Title: Targeted metabolite panel of wild-type mouse heart ventricle on chow diet

Whole heart ventricles were taken from wild-type male mice fed standard chow and snap-frozen. Metabolites were measured with a targeted triple-quadrupole method that monitors preselected compounds: glycolytic and pentose phosphate intermediates, TCA cycle acids, amino acids, acyl-CoAs, acylcarnitines, nucleobases and polyamines. These animals are the controls for a study of cardiomyocyte-specific loss of the circadian clock repressors Rev-erbα and Rev-erbβ.

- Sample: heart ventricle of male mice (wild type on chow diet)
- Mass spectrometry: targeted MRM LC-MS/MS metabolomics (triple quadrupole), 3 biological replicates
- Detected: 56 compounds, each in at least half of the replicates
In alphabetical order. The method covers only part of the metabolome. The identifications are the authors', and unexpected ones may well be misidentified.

- 2-Oxoglutaric acid
- Alanine
- Arginine
- Asparagine
- Aspartic acid
- Betaine
- CAR 16:0
- CAR 2:0
- CAR 3:0
- CAR 3:0;DC
- CAR 4:0
- CAR 5:0
- CAR 7:0
- CAR 8:0
- Carnitine
- Citric acid
- Citrulline
- Cystine
- Deoxycarnitine
- Erythrose 4-phosphate
- Fumaric acid
- Glucosamine
- Glucose 6-phosphate or Fructose 6-phosphate
- Glucose or Fructose
- Glutamic acid
- Glutamine
- Glutaric acid
- Glutaryl-CoA
- Glycerol 3-phosphate
- Glycine
- Guanine
- Histidine
- Homocysteine
- Hydroxyglutaric acid
- Isoleucine
- Lactic acid
- Lysine
- Malic acid
- Methionine
- Methylglutarylcarnitine
- Ornithine
- Oxaloacetic acid
- Pentose phosphate
- Phenylalanine
- Proline
- Putrescine
- Sedoheptulose 7-phosphate
- Serine
- Spermidine
- Spermine
- Succinic acid
- Succinyl-CoA
- Threonine
- Tryptophan
- Tyrosine
- Valine

The list shows which compounds the targeted panel covered rather than a ranking by amount, so it should be read as an inventory of detectable metabolites. Acylcarnitines of several chain lengths, from CAR 2:0 to CAR 16:0, are included, but no amounts are given. Whole ventricle also contains fibroblasts, endothelium and residual blood besides cardiomyocytes.